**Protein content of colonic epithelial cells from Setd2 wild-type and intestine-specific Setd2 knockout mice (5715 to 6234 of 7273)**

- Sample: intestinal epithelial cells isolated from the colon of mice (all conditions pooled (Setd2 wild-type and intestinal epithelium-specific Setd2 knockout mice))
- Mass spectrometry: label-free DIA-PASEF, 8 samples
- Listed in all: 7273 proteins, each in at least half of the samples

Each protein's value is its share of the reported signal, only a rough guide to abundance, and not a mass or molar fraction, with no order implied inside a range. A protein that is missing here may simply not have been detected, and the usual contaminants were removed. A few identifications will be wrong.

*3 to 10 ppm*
2310061I04Rik (RIKEN cDNA 2310061I04 gene); Aar2 (Protein AAR2 homolog); Abcd4 (Lysosomal cobalamin transporter ABCD4); Abraxas1 (BRCA1-A complex subunit Abraxas 1); Ace (Angiotensin-converting enzyme); Acot1 (Acyl-coenzyme A thioesterase 1); Acp3 (Prostatic acid phosphatase); Actr6 (Actin-related protein 6); Acy3 (N-acyl-aromatic-L-amino acid amidohydrolase (carboxylate-forming)); Adgre5 (Adhesion G protein-coupled receptor E5); Adgrg1 (Adhesion G-protein coupled receptor G1); Adra2a (Alpha-2A adrenergic receptor); Aftph (Aftiphilin); Agap1 (Arf-GAP with GTPase, ANK repeat and PH domain-containing protein 1); Agmo (Alkylglycerol monooxygenase); Agpat3 (1-acyl-sn-glycerol-3-phosphate acyltransferase gamma); Aig1 (Androgen-induced gene 1 protein); Ak1 (Adenylate kinase isoenzyme 1); Akap10 (A-kinase anchor protein 10, mitochondrial); Akr1b10 (aldose reductase); Akt1s1 (Proline-rich AKT1 substrate 1); Aktip (AKT-interacting protein); Alg10b (Dol-P-Glc:Glc(2)Man(9)GlcNAc(2)-PP-Dol alpha-1,2-glucosyltransferase).
Alg12 (Dol-P-Man:Man(7)GlcNAc(2)-PP-Dol alpha-1,6-mannosyltransferase); Alg14 (UDP-N-acetylglucosamine transferase subunit ALG14); Alg8 (Dolichyl pyrophosphate Glc1Man9GlcNAc2 alpha-1,3-glucosyltransferase); Alox15 (Polyunsaturated fatty acid lipoxygenase ALOX15); Ankhd1 (Ankyrin repeat and KH domain containing 1); Ankrd40cl (ANKRD40 C-terminal like); Ankrd44 (Serine/threonine-protein phosphatase 6 regulatory ankyrin repeat subunit B); Anks1a (Ankyrin repeat and SAM domain-containing protein 1A); Ano1 (Anoctamin-1); Ap1ar (AP1AR); Apip (Methylthioribulose-1-phosphate dehydratase); Aplp2 (Amyloid beta precursor like protein 2); Apobec1 (C->U-editing enzyme APOBEC-1); Apoc3 (Apolipoprotein C-III); Arhgap35 (Rho GTPase-activating protein 35); Arhgef28 (Rho guanine nucleotide exchange factor 28); Arih2 (E3 ubiquitin-protein ligase ARIH2); Arl6ip4 (ADP-ribosylation factor-like protein 6-interacting protein 4); Asrgl1 (Isoaspartyl peptidase/L-asparaginase); Atf7ip (Activating transcription factor 7-interacting protein 1); Atg12 (Ubiquitin-like protein ATG12); Atrn (Attractin); Atrnl1 (Attractin-like protein 1).
Atxn7l3 (Ataxin-7-like protein 3); Aurkb (Aurora kinase B); Aven (Cell death regulator Aven); B3galt2 (Beta-1,3-galactosyltransferase 2); B3glct (Beta-1,3-glucosyltransferase); B4galt5 (Beta-1,4-galactosyltransferase 5); Bace2 (Beta-secretase 2); Bid (BH3-interacting domain death agonist); Bin2 (Bridging integrator 2); Bloc1s3 (Biogenesis of lysosome-related organelles complex 1 subunit 3); Bmal1 (Basic helix-loop-helix ARNT-like protein 1); Btnl2 (Butyrophilin-like protein 2); C2cd2 (C2 domain-containing protein 2); Cactin (Splicing factor Cactin); Cavin3 (Caveolae-associated protein 3); Cblc (E3 ubiquitin-protein ligase CBL-C); Ccdc88c (Protein Daple); Ccnh (Cyclin-H); Cdc34 (Ubiquitin-conjugating enzyme E2 R1); Cdc42ep4 (Cdc42 effector protein 4); Cdyl (Chromodomain Y-like protein); Cep170b (Centrosomal protein of 170 kDa protein B); Cep55 (Centrosomal protein of 55 kDa).
Chd1 (Chromodomain-helicase-DNA-binding protein 1); Chd1l (Chromodomain-helicase-DNA-binding protein 1-like); Chd2 (Chromodomain-helicase-DNA-binding protein 2); Ciao2a (Cytosolic iron-sulfur assembly component 2A); Ciz1 (CDKN1A interacting zinc finger protein 1); Clasrp (CLK4-associating serine/arginine rich protein); Clcn7 (H(+)/Cl(-) exchange transporter 7); Cldn23 (Claudin-23); Cln5 (Bis(monoacylglycero)phosphate synthase CLN5); Clock (Circadian locomoter output cycles protein kaput); Cnep1r1 (Nuclear envelope phosphatase-regulatory subunit 1); Cnih1 (Protein cornichon homolog 1); Col6a1 (Collagen alpha-1(VI) chain); Cpeb2 (Cytoplasmic polyadenylation element-binding protein 2); Cracr2b (EF-hand calcium-binding domain-containing protein 4A); Crls1 (Cardiolipin synthase (CMP-forming)); Cutal (CutA divalent cation tolerance homolog-like); Cx3cl1 (Fractalkine); Cyp2w1 (Cytochrome P450 2W1); Cyp3a25 (Cytochrome P450 3A25); D2hgdh (D-2-hydroxyglutarate dehydrogenase, mitochondrial); Dcaf5 (DDB1- and CUL4-associated factor 5); Dcun1d5 (DCN1-like protein 5).
Ddah2 (Putative hydrolase DDAH2); Ddb2 (DNA damage-binding protein 2); Ddx19b (RNA helicase); Ddx31 (ATP-dependent DNA helicase DDX31); Ddx49 (Probable ATP-dependent RNA helicase DDX49); Dennd1b (DENN domain-containing protein 1B); Dgkz (Diacylglycerol kinase zeta); Dhrsx (Polyprenol dehydrogenase); Dhx38 (Pre-mRNA-splicing factor ATP-dependent RNA helicase PRP16); Dipk2a (Divergent protein kinase domain 2A); Dlgap4 (Disks large-associated protein 4); Dmd (Dystrophin); Dnm1 (Dynamin-1); Dock11 (Dedicator of cytokinesis protein 11); Dock8 (Dedicator of cytokinesis protein 8); Dohh (Deoxyhypusine hydroxylase); Dpp8 (Dipeptidyl peptidase 8); DSCC1 (Sister chromatid cohesion protein DCC1); Dusp23 (Dual specificity protein phosphatase 23); Dvl3 (Segment polarity protein dishevelled homolog DVL-3); E2f4 (Transcription factor E2F4); Eef1akmt1 (EEF1A lysine methyltransferase 1); Efcab14 (EF-hand calcium-binding domain-containing protein 14).
Ell (RNA polymerase II elongation factor ELL); Elp5 (Elongator complex protein 5); Eml3 (Echinoderm microtubule-associated protein-like 3); Eogt (EGF domain-specific O-linked N-acetylglucosamine transferase); Epm2aip1 (EPM2A-interacting protein 1); Erc1 (ELKS/Rab6-interacting/CAST family member 1); Etnk1 (Ethanolamine kinase 1); Exoc6 (Exocyst complex component 6); Ext2 (Exostosin-2); F3 (Tissue factor); Fam107b (Protein FAM107B); Fam120c (Constitutive coactivator of PPAR-gamma-like protein 2); Fam135a (Protein FAM135A); Fas (Tumor necrosis factor receptor superfamily member 6); Fastkd1 (FAST kinase domain-containing protein 1, mitochondrial); Fastkd5 (FAST kinase domain-containing protein 5, mitochondrial); Fbp1 (Fructose-1,6-bisphosphatase 1); Fbxl20 (F-box/LRR-repeat protein 20); Fbxl8 (F-box/LRR-repeat protein 8); Fbxo38 (F-box only protein 38); Fbxo6 (F-box only protein 6); Fbxo7 (F-box only protein 7); Fbxw11 (F-box/WD repeat-containing protein 11).
Fchsd2 (F-BAR and double SH3 domains protein 2); Fetub (Fetuin-B); Fgfbp1 (Fibroblast growth factor-binding protein 1); Fgl2 (Fibroleukin); Fhip2a (FHF complex subunit HOOK interacting protein 2A); Foxd2 (Forkhead box protein D2); Foxp4 (Forkhead box protein P4); Fry (Protein furry homolog); Ftsj1 (tRNA (cytidine(32)/guanosine(34)-2'-O)-methyltransferase); Gab1 (GRB2-associated-binding protein 1); Gan (Gigaxonin); Gata6 (Transcription factor GATA-6); Gbp1 (Guanylate-binding protein 1); Gdpgp1 (GDP-D-glucose phosphorylase 1); Gemin4 (Gem (Nuclear organelle) associated protein 4); Get1 (Guided entry of tail-anchored proteins factor 1); Ggt1 (Glutathione hydrolase 1 proenzyme); Ghrl (Appetite-regulating hormone); Gk5 (Glycerol kinase 5); Glmn (Glomulin); Glt8d1 (Glycosyltransferase 8 domain-containing protein 1); Gmeb2 (Glucocorticoid modulatory element-binding protein 2); Gnai1 (Guanine nucleotide-binding protein G(i) subunit alpha-1).
Gng2 (Guanine nucleotide-binding protein G(I)/G(S)/G(O) subunit gamma-2); Gnpda2 (Glucosamine-6-phosphate deaminase 2); Golt1a (Vesicle transport protein GOT1A); Gorab (RAB6-interacting golgin); Gpat4 (Glycerol-3-phosphate acyltransferase 4); Grhl2 (Grainyhead-like protein 2 homolog); Gripap1 (GRIP1-associated protein 1); Gtf2e2 (General transcription factor IIE subunit 2); Gtf2h2 (General transcription factor IIH subunit 2); Gtf2h3 (General transcription factor IIH subunit 3); Gtf2h5 (General transcription factor IIH subunit 5); Gtf2ird1 (General transcription factor II-I repeat domain-containing protein 1); Gtpbp6 (Putative GTP-binding protein 6); Haus6 (HAUS augmin-like complex, subunit 6); Hax1 (HCLS1-associated protein X-1); Hdac6 (Protein deacetylase HDAC6); Hectd4 (HECT domain E3 ubiquitin protein ligase 4); Hif1an (Hypoxia-inducible factor 1-alpha inhibitor); Hikeshi (Protein Hikeshi); Hlcs (Biotin--protein ligase); Hmbox1 (Homeobox-containing protein 1); Hmg20a (High mobility group protein 20A); Hook3 (Protein Hook homolog 3).
Hpf1 (Histone PARylation factor 1); Hs6st1 (Heparan-sulfate 6-O-sulfotransferase 1); Hspa12a (Heat shock 70 kDa protein 12A); Hspa2 (Heat shock-related 70 kDa protein 2); Ibtk (Inhibitor of Bruton tyrosine kinase); Ifi204 (Interferon-activable protein 204); Ifit2 (Interferon-induced protein with tetratricopeptide repeats 2); Ifit3 (Interferon-induced protein with tetratricopeptide repeats 3); Igf1r (Insulin-like growth factor 1 receptor); Ighv1-53 (Immunoglobulin heavy variable 1-53); Ighv14-1 (Immunoglobulin heavy variable 14-1); Ighv7-3 (Immunoglobulin heavy variable 7-3); Igkv12-46 (Immunoglobulin kappa variable 12-46); Igkv4-63 (Immunoglobulin kappa variable 4-63); Il13ra1 (Interleukin-13 receptor subunit alpha-1); Il4r (Interleukin-4 receptor subunit alpha); Ing2 (Inhibitor of growth protein 2); Ino80c (INO80 complex subunit C); Inpp5a (Inositol polyphosphate-5-phosphatase A); Inpp5b (Type II inositol 1,4,5-trisphosphate 5-phosphatase); Inpp5k (Inositol polyphosphate 5-phosphatase K); Ip6k1 (Inositol hexakisphosphate kinase 1); Ipo11 (Importin-11).
Ipo8 (Importin-8); Iqsec1 (IQ motif and SEC7 domain-containing protein 1); Irf2bpl (Probable E3 ubiquitin-protein ligase IRF2BPL); Irf8 (Interferon regulatory factor 8); Itgb5 (Integrin beta-5); Itih2 (Inter-alpha-trypsin inhibitor heavy chain H2); Kat6a (Histone acetyltransferase KAT6A); Kat8 (Histone acetyltransferase KAT8); Kdm5b (Lysine-specific demethylase 5B); Kdm5c (Lysine-specific demethylase 5C); Khnyn (Protein KHNYN); Kidins220 (Kinase D-interacting substrate of 220 kDa); Kif11 (Kinesin-like protein KIF11); Kif16b (Kinesin-like protein KIF16B); Kif3b (Kinesin-like protein KIF3B); Kifbp (KIF-binding protein); Kit (Mast/stem cell growth factor receptor Kit); Klc2 (Kinesin light chain 2); Klf13 (Krueppel-like factor 13); Klhl9 (Kelch-like protein 9); Kmt5c (Histone-lysine N-methyltransferase KMT5C); Kri1 (Protein KRI1 homolog); Ksr1 (Kinase suppressor of Ras 1).
Laptm4a (Lysosomal-associated transmembrane protein 4A); Lcorl (Ligand-dependent nuclear receptor corepressor-like protein); Lhpp (Phospholysine phosphohistidine inorganic pyrophosphate phosphatase); Lin54 (Protein lin-54 homolog); Lin9 (Protein lin-9 homolog); Lrrc75a (Leucine-rich repeat-containing protein 75A); Lrrn4 (Leucine-rich repeat neuronal protein 4); Lsm14b (Protein LSM14 homolog B); Ltn1 (E3 ubiquitin-protein ligase listerin); Ltv1 (Protein LTV1 homolog); Lyrm2 (LYR motif-containing protein 2); Lysmd3 (LysM and putative peptidoglycan-binding domain-containing protein 3); Lzts3 (Leucine zipper putative tumor suppressor 3); Maea (E3 ubiquitin-protein transferase MAEA); Maged1 (Melanoma-associated antigen D1); Magi1 (Membrane-associated guanylate kinase, WW and PDZ domain-containing protein 1); Map3k4 (Mitogen-activated protein kinase kinase kinase 4); Mapkapk2 (MAP kinase-activated protein kinase 2); Mapre3 (Microtubule-associated protein RP/EB family member 3); Marf1 (Meiosis regulator and mRNA stability factor 1); Mark3 (MAP/microtubule affinity-regulating kinase 3); Mau2 (MAU2 chromatid cohesion factor homolog); Mcf2l (Guanine nucleotide exchange factor DBS).
Med11 (Mediator of RNA polymerase II transcription subunit 11); Med22 (Mediator of RNA polymerase II transcription subunit 22); Med28 (Mediator of RNA polymerase II transcription subunit 28); Med29 (Mediator of RNA polymerase II transcription subunit 29); Med4 (Mediator of RNA polymerase II transcription subunit 4); Mettl13 (eEF1A lysine and N-terminal methyltransferase); Mettl27 (Methyltransferase like 27); Mettl3 (N(6)-adenosine-methyltransferase catalytic subunit METTL3); Mgll (Monoglyceride lipase); Mib1 (E3 ubiquitin-protein ligase MIB1); Mid2 (Probable E3 ubiquitin-protein ligase MID2); Mif4gd (MIF4G domain-containing protein); Mkrn2 (E3 ubiquitin-protein ligase makorin-2); Mllt10 (Protein AF-10); Mms19 (MMS19 nucleotide excision repair protein homolog); Mogat2 (2-acylglycerol O-acyltransferase 2); Mpg (DNA-3-methyladenine glycosylase); Mphosph8 (M-phase phosphoprotein 8); Mpv17l2 (Mpv17-like protein 2); Msh3 (DNA mismatch repair protein Msh3); Msln (Mesothelin); Msto1 (Protein misato homolog 1); Mterf2 (Transcription termination factor 2, mitochondrial).
Mterf3 (Transcription termination factor 3, mitochondrial); Mtf2 (Metal-response element-binding transcription factor 2); Mtg2 (Mitochondrial ribosome-associated GTPase 2); Mtmr3 (Phosphatidylinositol-3,5-bisphosphate 3-phosphatase MTMR3); Mto1 (5-taurinomethyluridine-[tRNA] synthase subunit MTO1, mitochondrial); Mycbp2 (E3 ubiquitin-protein ligase MYCBP2); Myorg (Myogenesis-regulating glycosidase); Nadsyn1 (Glutamine-dependent NAD(+) synthetase); Napepld (N-acyl-phosphatidylethanolamine-hydrolyzing phospholipase D); Nat8f4 (N-acetyltransferase 8 (GCN5-related) family member 4); Ncald (Neurocalcin-delta); Ncaph2 (Condensin-2 complex subunit H2); Nectin3 (Nectin-3); Nek9 (Serine/threonine-protein kinase Nek9); Neo1 (Neogenin); Nf1 (Neurofibromin); Nfya (Nuclear transcription factor Y subunit alpha); Ngdn (Neuroguidin); Ngef (Ephexin-1); Nherf2 (Na(+)/H(+) exchange regulatory cofactor NHE-RF2); Nid1 (Nidogen-1); Nkapd1 (NKAP domain containing 1); Nme6 (Nucleoside diphosphate kinase 6).
Noct (Nocturnin); Nos1ap (Carboxyl-terminal PDZ ligand of neuronal nitric oxide synthase protein); Nr2c1 (Nuclear receptor subfamily 2 group C member 1); Nsd3 (Histone-lysine N-methyltransferase NSD3); Nsrp1 (Nuclear speckle splicing regulatory protein 1); Nucks1 (Nuclear ubiquitous casein and cyclin-dependent kinase substrate 1); Nus1 (Dehydrodolichyl diphosphate synthase complex subunit Nus1); Oas2 (2'-5'-oligoadenylate synthase 2); Otulin (Ubiquitin thioesterase otulin); Oxld1 (Oxidoreductase-like domain-containing protein 1); P4ha1 (Prolyl 4-hydroxylase subunit alpha-1); Pag1 (Phosphoprotein associated with glycosphingolipid-enriched microdomains 1); Pan3 (PAN2-PAN3 deadenylation complex subunit Pan3); Panx1 (Pannexin-1); Parp10 (Protein mono-ADP-ribosyltransferase PARP10); Patl1 (Protein PAT1 homolog 1); Paxip1 (PAX-interacting protein 1); Pbld1 (Phenazine biosynthesis-like domain-containing protein 1); Pcnt (Pericentrin); Pcolce (Procollagen C-endopeptidase enhancer 1); Pdss1 (All trans-polyprenyl-diphosphate synthase PDSS1); Pex5 (Peroxisomal targeting signal 1 receptor); Pf4 (Platelet factor 4).
Pfkfb4 (6-phosphofructo-2-kinase/fructose-2,6-bisphosphatase 4); Pgap4 (GPI-N-acetylgalactosamine transferase PGAP4); Pgpep1 (Pyroglutamyl-peptidase 1); Phax (Phosphorylated adapter RNA export protein); Phc3 (Polyhomeotic-like protein 3); Pign (GPI ethanolamine phosphate transferase 1); Pih1d1 (PIH1 domain-containing protein 1); Pik3c2b (Phosphatidylinositol-4-phosphate 3-kinase catalytic subunit type 2 beta); Pik3r1 (Phosphatidylinositol 3-kinase regulatory subunit alpha); Pinx1 (PIN2/TERF1-interacting telomerase inhibitor 1); Pla2g15 (Lysosomal phospholipase A and acyltransferase); Pla2g4c (Cytosolic phospholipase A2 gamma); Pla2g4f (Cytosolic phospholipase A2 zeta); Plcb4 (1-phosphatidylinositol 4,5-bisphosphate phosphodiesterase); Plek2 (Pleckstrin-2); Plekhh3 (Pleckstrin homology domain-containing family H member 3); Plk1 (Serine/threonine-protein kinase PLK1); Plod3 (Multifunctional procollagen lysine hydroxylase and glycosyltransferase LH3); Pltp (Phospholipid transfer protein); Pmf1 (Polyamine-modulated factor 1); Polr2j (DNA-directed RNA polymerase II subunit RPB11); Polr3a (DNA-directed RNA polymerase subunit); Polr3c (DNA-directed RNA polymerase III subunit RPC3).
Pomp (Proteasome maturation protein); Pop5 (Ribonuclease P/MRP protein subunit POP5); Ppfibp2 (Liprin-beta-2); Ppp1r16a (Protein phosphatase 1 regulatory subunit 16A); Ppp1r2 (Protein phosphatase inhibitor 2); Ppp1r9a (Neurabin-1); Prelid1 (PRELI domain-containing protein 1, mitochondrial); Prickle3 (Prickle planar cell polarity protein 3); Prkrip1 (PRKR-interacting protein 1); Prrc2b (Protein PRRC2B); Prss2 (Anionic trypsin-2); Psen2 (Presenilin-2); Psph (Phosphoserine phosphatase); Pstpip2 (Proline-serine-threonine phosphatase-interacting protein 2); Pten (Phosphatidylinositol 3,4,5-trisphosphate 3-phosphatase and dual-specificity protein phosphatase PTEN); Ptgs1 (Prostaglandin G/H synthase 1); Ptk6 (Protein-tyrosine kinase 6); Ptprg (Receptor-type tyrosine-protein phosphatase gamma); Ptprj (Receptor-type tyrosine-protein phosphatase eta); Ptprn2 (Receptor-type tyrosine-protein phosphatase N2); Q8C5C9 (TPA-induced transmembrane protein homolog); Q8R3Y5 (Uncharacterized protein C19orf47 homolog); Q91WE4 (UPF0729 protein C18orf32 homolog).
Q9CWB7 (Glutaredoxin-like protein C5orf63 homolog); Qrich1 (Transcriptional regulator QRICH1); Rab15 (Ras-related protein Rab-15); Rab23 (Ras-related protein Rab-23); Rab3ip (Rab-3A-interacting protein); Rasa2 (Ras GTPase-activating protein 2); Rassf6 (Ras association domain-containing protein 6); Rassf7 (Ras association domain-containing protein 7); Rbks (Ribokinase); Rbm12b2 (RNA-binding protein 12B-B); Rbm33 (RNA-binding protein 33); Rc3h1 (Roquin-1); Retreg1 (Reticulophagy regulator 1); Rhbdd2 (Rhomboid domain-containing protein 2); Rhbdf2 (Inactive rhomboid protein 2); Rictor (Rapamycin-insensitive companion of mTOR); Rimoc1 (RAB7A-interacting MON1-CCZ1 complex subunit 1); Rmnd5a (E3 ubiquitin-protein ligase RMND5A); Rnd3 (Rho-related GTP-binding protein RhoE); Rnf11 (RING finger protein 11); Rnf14 (E3 ubiquitin-protein ligase RNF14); Rnf141 (RING finger protein 141); Rnpc3 (RNA-binding region-containing protein 3).
Rpp25l (Ribonuclease P protein subunit p25-like protein); Rps19bp1 (Active regulator of SIRT1); Rps6ka4 (Ribosomal protein S6 kinase alpha-4); Rps6kb2 (Ribosomal protein S6 kinase beta-2); Rrp36 (Ribosomal RNA processing protein 36 homolog); Rspry1 (RING finger and SPRY domain-containing protein 1); Rufy3 (Protein RUFY3); S100a1 (Protein S100-A1); Saa2 (Serum amyloid A-2 protein); Saraf (Store-operated calcium entry-associated regulatory factor); Sarg (Specifically androgen-regulated gene protein); Scaf1 (Splicing factor, arginine/serine-rich 19); Scmh1 (Polycomb protein SCMH1); Scyl3 (Protein-associating with the carboxyl-terminal domain of ezrin); Sema4a (Semaphorin-4A); Septin6 (Septin-6); Serf2 (Small EDRK-rich factor 2); Serinc5 (Serine incorporator 5); Serpina1d (Alpha-1-antitrypsin 1-4); Serpinb9 (Leukocyte elastase inhibitor); Sestd1 (SEC14 domain and spectrin repeat-containing protein 1); Shpk (Sedoheptulokinase); Slc17a5 (Sialin).
Slc1a1 (Excitatory amino acid transporter 3); Slc22a23 (Solute carrier family 22 member 23); Slc25a19 (Mitochondrial thiamine pyrophosphate carrier); Slc25a40 (Mitochondrial glutathione transporter SLC25A40); Slc38a2 (Sodium-coupled neutral amino acid symporter 2); Slc4a1ap (Solute carrier family 4 (anion exchanger), member 1, adaptor protein); Slc6a9 (Sodium- and chloride-dependent glycine transporter 1); Slc9a6 (Sodium/hydrogen exchanger 6); Slx9 (Ribosome biogenesis protein SLX9 homolog); Smap (Small acidic protein); Smc6 (Structural maintenance of chromosomes protein 6); Smg6 (Telomerase-binding protein EST1A); Smg8 (Nonsense-mediated mRNA decay factor SMG8); Smyd5 (Protein-lysine N-trimethyltransferase SMYD5); Snx18 (Sorting nexin-18); Snx33 (Sorting nexin-33); Spata13 (Spermatogenesis-associated protein 13); Spats2 (Spermatogenesis-associated serine-rich protein 2); Srebf2 (Sterol regulatory element-binding protein 2); Srr (Serine racemase); Stard4 (StAR-related lipid transfer protein 4); Stau2 (Double-stranded RNA-binding protein Staufen homolog 2); Steap4 (Metalloreductase STEAP4).
Stk16 (Serine/threonine-protein kinase 16); Sts (Steryl-sulfatase); Stxbp5 (Syntaxin-binding protein 5); Supt20h (Transcription factor SPT20 homolog); Svil (Supervillin); Syn2 (Synapsin-2); Synj1 (Synaptojanin-1); Tada2b (Transcriptional adapter); Taf1 (Transcription initiation factor TFIID subunit 1); Taf9 (Transcription initiation factor TFIID subunit 9); Tango2 (Transport and Golgi organization 2 homolog); Taok2 (Serine/threonine-protein kinase TAO2); Tasor (Protein TASOR); Tbcel (Tubulin-specific chaperone cofactor E-like protein); Tbpl1 (TATA box-binding protein-like 1); Tent4b (Terminal nucleotidyltransferase 4B); Tfeb (Transcription factor EB); Tgfb1i1 (Transforming growth factor beta-1-induced transcript 1 protein); Thada (tRNA (32-2'-O)-methyltransferase regulator THADA); Thap11 (THAP domain-containing protein 11); Thbs1 (Thrombospondin-1); Thtpa (Thiamine-triphosphatase); Tma16 (Translation machinery-associated protein 16).
Tmem102 (Transmembrane protein 102); Tmem126b (Complex I assembly factor TMEM126B, mitochondrial); Tmem208 (Transmembrane protein 208); Tmem62 (Transmembrane protein 62); Tmem68 (DGAT1/2-independent enzyme synthesizing storage lipids); Tmtc4 (Protein O-mannosyl-transferase TMTC4); Tomm6 (Mitochondrial import receptor subunit TOM6 homolog); Tppp (Tubulin polymerization-promoting protein); Trafd1 (TRAF-type zinc finger domain-containing protein 1); Trappc6a (Trafficking protein particle complex subunit 6A); Trim24 (Transcription intermediary factor 1-alpha); Trim36 (E3 ubiquitin-protein ligase Trim36); Trmt11 (tRNA (guanine(10)-N(2))-methyltransferase TRMT11); Try5 (Trypsin-5); Tsc2 (Tuberin); Tsen34 (tRNA-splicing endonuclease subunit Sen34); Ttc1 (Tetratricopeptide repeat protein 1); Ttc13 (Tetratricopeptide repeat domain 13); Ttc4 (Tetratricopeptide repeat protein 4); Ttc9c (Tetratricopeptide repeat protein 9C); Ttf1 (Transcription termination factor 1); Ttyh3 (Protein tweety homolog 3); Tuft1 (Tuftelin).
Tut4 (Terminal uridylyltransferase 4); Txlng (Gamma-taxilin); Ubxn6 (UBX domain-containing protein 6); Ubxn7 (UBX domain-containing protein 7); Unc93b1 (Protein unc-93 homolog B1); Uri1 (Unconventional prefoldin RPB5 interactor); Uros (Uroporphyrinogen-III synthase); Usf2 (Upstream stimulatory factor 2); Usp12 (Ubiquitin carboxyl-terminal hydrolase 12); Usp34 (Ubiquitin carboxyl-terminal hydrolase 34); Usp36 (Ubiquitin carboxyl-terminal hydrolase 36); Usp8 (Ubiquitin carboxyl-terminal hydrolase 8); Utp25 (U3 small nucleolar RNA-associated protein 25 homolog); Utp3 (Something about silencing protein 10); Uxt (Protein UXT); Vipr1 (Vasoactive intestinal polypeptide receptor 1); Vps35l (VPS35 endosomal protein-sorting factor-like); Vps41 (Vacuolar protein sorting-associated protein 41 homolog); Wac (WW domain-containing adapter protein with coiled-coil); Was (Actin nucleation-promoting factor WAS); Washc2 (WASH complex subunit 2); Wdr20 (WD repeat-containing protein 20); Wdr59 (GATOR2 complex protein WDR59).
Wdr89 (WD repeat-containing protein 89); Wfdc2 (WAP four-disulfide core domain protein 2); Xaf1 (XIAP-associated factor 1); Xiap (E3 ubiquitin-protein ligase XIAP); Ydjc (Carbohydrate deacetylase); Ythdf1 (YTH domain-containing family protein 1); Zfand1 (AN1-type zinc finger protein 1); Zfp644 (Zinc finger protein 644); Zfp91 (E3 ubiquitin-protein ligase ZFP91); Zfx (Zinc finger X-chromosomal protein); Zhx3 (Zinc fingers and homeoboxes protein 3); Znf330 (Zinc finger protein 330); Znf787 (Zinc finger protein 787); Znf800 (Zinc finger protein 800).